Heterogeneous nuclear ribonucleoprotein A3 (Hnrnpa3), Rattus norvegicus

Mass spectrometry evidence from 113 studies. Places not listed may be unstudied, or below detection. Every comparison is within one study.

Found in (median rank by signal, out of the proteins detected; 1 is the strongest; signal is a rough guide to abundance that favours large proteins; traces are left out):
- INS-1 cells; #37 of 5000 (1 study)
- ovary; #34 of 2400 (1 study)
- spleen; #37 of 2600 (1 study)
- R28 cells; #47 of 4200 (1 study)
- lung; #95 of 6400 (2 studies, 83 to 110)
- bone marrow mesenchymal stromal cells; #110 of 7300 (1 study)
- testis; #91 of 2900 (3 studies, 68 to 180)
- ependymal cells; #69 of 1100 (1 study)
- atrial cardiomyocytes; #160 of 4400 (1 study)
- astrocytes; #120 of 2200 (2 studies)
- colon; #110 of 1800 (1 study)
- glomerulus; #210 of 6200 (1 study)
- cultured neuronal cells; #210 of 6300 (1 study)
- cerebellum molecular layer; #190 of 5100 (1 study)
- thymus; #170 of 3800 (1 study)
- prostate; #180 of 3900 (1 study)
- INS-1 832/13 cells; #170 of 3200 (1 study)
- visual cortex; #140 of 1900 (1 study)
- heart primordium; #290 of 7200 (1 study)
- medial amygdala; #240 of 4500 (1 study)
- submandibular gland; #240 of 4700 (1 study)
- C6 cells; #120 of 1100 (2 studies, 69 to 170)
- kidney; #200 of 2900 (5 studies, 130 to 440)
- cortical neurons; #230 of 3300 (2 studies, 130 to 320)
- cardiomyocytes; #240 of 3500 (4 studies, 120 to 1300)
- NR8383 cells; #260 of 3700 (2 studies, 220 to 300)
- trigeminal ganglion; #300 of 4800 (1 study)
- retina; #100 of 520 (2 studies, 85 to 120)
- primitive heart tube; #400 of 7100 (1 study)
- cerebellar white matter; #340 of 4900 (1 study)
- medial prefrontal cortex; #330 of 4500 (1 study)
- brain; #320 of 3200 (9 studies, middle half 200 to 340)
- RCS cells; #360 of 3400 (1 study)
- nucleus accumbens; #480 of 5900 (2 studies, 210 to 760)
- neocortex; #360 of 3300 (1 study)
- PC12 cells; #380 of 3600 (3 studies, 37 to 2100)
- periodontal ligament; #91 of 190 (1 study)
- oligodendrocyte precursor cells; #400 of 3400 (1 study)
- kidney tubules; #540 of 5900 (1 study)
- hippocampus; #490 of 4200 (10 studies, middle half 410 to 550)
- cerebral cortex; #510 of 3900 (1 study)
- heart ventricle; #380 of 2100 (1 study)
- frontal cortex; #670 of 5800 (2 studies, 410 to 920)
- heart left ventricle; #470 of 2800 (3 studies, 450 to 520)
- skeletal muscle; #370 of 1700 (1 study)
- neurointermediate lobe of pituitary; #760 of 7400 (2 studies, 520 to 1000)
- spinal cord; #720 of 5500 (4 studies, 210 to 1200)
- NR8383 macrophages; #360 of 1300 (1 study)
- INS-1E cells; #820 of 6300 (2 studies, 270 to 1400)
- muscle; #400 of 1400 (1 study)
- liver; #600 of 3300 (13 studies, middle half 380 to 1100)
- heart; #640 of 3100 (12 studies, middle half 480 to 920)
- spinal dorsal horn; #550 of 1700 (1 study)
- cardiac fibroblasts; #700 of 2800 (1 study)
- cerebrospinal fluid; #430 of 990 (1 study)
- primary hepatocytes; #670 of 2200 (1 study)
- bronchoalveolar lavage fluid; #310 of 470 (1 study)
- right ventricle; #1100 of 3200 (2 studies, 290 to 2000)
- right atrium; #1700 of 5700 (1 study)
- cochlea; #1100 of 2000 (1 study)
- lateral septum; #1500 of 3800 (1 study)
- left atrium; #1900 of 5600 (1 study)
- left ventricle; #2100 of 5400 (1 study)
- spermatids; #2200 of 4200 (1 study)
- Sertoli cells; #2300 of 4400 (1 study)
- spermatocytes; #2400 of 4300 (1 study)

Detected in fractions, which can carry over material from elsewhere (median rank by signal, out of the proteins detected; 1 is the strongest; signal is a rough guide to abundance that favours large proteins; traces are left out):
- forebrain, nucleus; #9 of 850 (1 study)
- spermatids, manchette; #31 of 1700 (1 study)
- INS-1E cells, nucleus; #100 of 9300 (1 study)
- cardiomyocytes, membranes and myofilaments; #55 of 1500 (1 study)
- hippocampus, synaptoneurosomes; #210 of 3800 (1 study)
- cultured neuronal cells, culture medium; #180 of 2900 (1 study)
- liver, microsomes; #270 of 5400 (1 study)
- PC12 cells, culture medium; #160 of 1600 (2 studies, 66 to 250)
- NR8383 cells, culture medium; #120 of 780 (1 study)
- spleen, extracellular matrix extract; #100 of 480 (1 study)
- INS-1E cells, membranes; #530 of 9300 (1 study)
- NR8383 macrophages, culture medium; #140 of 540 (1 study)
- C6 cells, culture medium; #160 of 630 (1 study)
- brain, synaptic vesicles; #380 of 3200 (1 study)
- cultured neurons, membranes; #330 of 2300 (1 study)
- L6 myoblasts, membranes; #710 of 6200 (1 study)
- INS-1E cells, cytoplasm; #1700 of 6800 (1 study)
- frontal cortex, synaptosomes; #1800 of 6700 (1 study)

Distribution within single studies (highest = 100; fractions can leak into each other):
- spleen 100, testis 67, lung 59, liver 48, down to skeletal muscle 18
- fractions of INS-1E cells: nucleus 100, whole 23, membranes 14, cytoplasm 3

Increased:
- 3 days of differentiation vs undifferentiated myoblasts [membrane-enriched fraction of rat L6 myoblast cell line differentiated into myotubes]: 1.3-fold (n=3)
- 7-day myotubes vs undifferentiated myoblasts [membrane-enriched fraction of rat L6 myoblast cell line differentiated into myotubes]: 1.7-fold (n=3)

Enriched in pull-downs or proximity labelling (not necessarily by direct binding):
- AKAP2 immunoprecipitation vs control IgG [anti-AKAP2 immunoprecipitations from primary rat cardiac fibroblasts]: 5-fold (n=3)
- PDE3A1-mCherry pull-down vs mCherry alone [RFP-Trap pull-downs from neonatal rat ventricular myocytes]: 2.3-fold (n=3)

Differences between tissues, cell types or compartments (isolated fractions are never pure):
- cardiac fibroblasts vs cardiomyocytes [Rattus norvegicus]: 2.4-fold higher (n=3)
- cytoplasm vs total lysate [Rattus norvegicus INS-1E cells]: 9.5-fold lower (n=3)
- membrane fraction vs total lysate [Rattus norvegicus INS-1E cells]: 2.1-fold lower (n=3)
- nucleus vs total lysate [Rattus norvegicus INS-1E cells]: 4.1-fold higher (n=3)
- tubules vs glomeruli, after ex vivo perifusion [Rattus norvegicus]: 2.7-fold lower (n=3)
- skeletal muscle vs liver, both fresh frozen [Rattus norvegicus]: 2.2-fold lower (n=4)
- testis vs liver, both fresh frozen [Rattus norvegicus]: 2.3-fold higher (n=4)
- testis vs liver [Rattus norvegicus]: 2-fold higher (n=3)

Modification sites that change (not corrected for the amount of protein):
- S367 phosphorylation (Q6URK4): hyperosmotic stress vs untreated [differentiated rat L6 myotubes]: 2.9-fold higher (n=3)